== PC 16:0_14:1 ==

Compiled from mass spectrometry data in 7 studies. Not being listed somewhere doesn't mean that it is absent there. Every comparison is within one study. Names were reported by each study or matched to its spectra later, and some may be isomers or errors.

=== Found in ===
• HCT116 spheroids (Homo sapiens)	1 study
• HT-29 spheroids (Homo sapiens)	1 study
• MCF-7 cells (Homo sapiens)	1 study
• A549 cells (Homo sapiens)	1 study
• kidney (Mus musculus)	1 study
• bone marrow-derived macrophages (Mus musculus)	1 study
• brain (Mus musculus)	1 study
• hippocampus (Mus musculus)	1 study
• isocortex (Mus musculus)	1 study
• white adipose tissue (Myotis lucifugus)	1 study

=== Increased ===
• bone marrow-derived macrophages from male C57BL/6J mice; TLR2 ligand (48 h) vs untreated: quantified only in TLR2 (n=4)
• bone marrow-derived macrophages from male C57BL/6J mice; TLR7 ligand (48 h) vs untreated: quantified only in TLR7 (n=4)
• bone marrow-derived macrophages from male C57BL/6J mice; TLR9 ligand (48 h) vs untreated: quantified only in TLR9 (n=4)
• bone marrow-derived macrophages from male C57BL/6J mice; TLR4 ligand (48 h) vs no ligand, both preloaded with acetylated LDL: quantified only in TLR4 + AcLDL (n=4); this study has 2 more such comparisons
• bone marrow-derived macrophages differentiated in culture from C57BL/6J mice; TLR2 ligand (24 h) vs untreated: 2.8x (n=4)
• bone marrow-derived macrophages differentiated in culture from C57BL/6J mice; TLR7 ligand (24 h) vs untreated: 3.6x (n=4)
• bone marrow-derived macrophages differentiated in culture from C57BL/6J mice; TLR9 ligand (24 h) vs untreated: 3x (n=4)
• bone marrow-derived macrophages differentiated in culture from C57BL/6J mice; TLR2 ligand (48 h) vs untreated: 8.2x (n=4); this study has 4 more such comparisons
• bone marrow-derived macrophages from C57BL/6J mice; TLR2 ligand (48 h) vs untreated, wild type: 7.5x (n=4)
• bone marrow-derived macrophages from C57BL/6J mice; TLR3 ligand (48 h) vs untreated, wild type: 2.3x (n=3)
• bone marrow-derived macrophages from C57BL/6J mice; TLR4 ligand (48 h) vs untreated, wild type: 4.1x (n=4)
• bone marrow-derived macrophages from C57BL/6J mice; TLR2 ligand (48 h) vs untreated, TRIF knockout: 7.2x (n=4); this study has 2 more such comparisons
• bone marrow-derived macrophages from C57BL/6J mice; TLR2 ligand (48 h) vs untreated: 5.8x (n=4)
• bone marrow-derived macrophages from C57BL/6J mice; TLR3 ligand (48 h) vs untreated: 2.2x (n=4)
• bone marrow-derived macrophages from C57BL/6J mice; TLR4 ligand (48 h) vs untreated: 3.8x (n=4)
• bone marrow-derived macrophages from C57BL/6J mice; TLR7 ligand (48 h) vs untreated: 9.4x (n=4); this study has 2 more such comparisons
• bone marrow-derived macrophages from C57BL/6J mice, wild-type; interferon-beta vs untreated: 1.5x (n=4)
• bone marrow-derived macrophages from C57BL/6J mice, wild-type; interferon-gamma vs untreated: 1.7x (n=4)
• bone marrow-derived macrophages from C57BL/6J mice, wild-type; TLR3 ligand vs untreated: 2.7x (n=4)
• bone marrow-derived macrophages from C57BL/6J mice, wild-type; TLR4 ligand vs untreated: 7.3x (n=4); this study has 4 more such comparisons
• human HCT 116 colorectal cancer spheroids; cerulenin (IC50, 48 h) vs control: 2.6x (n=5)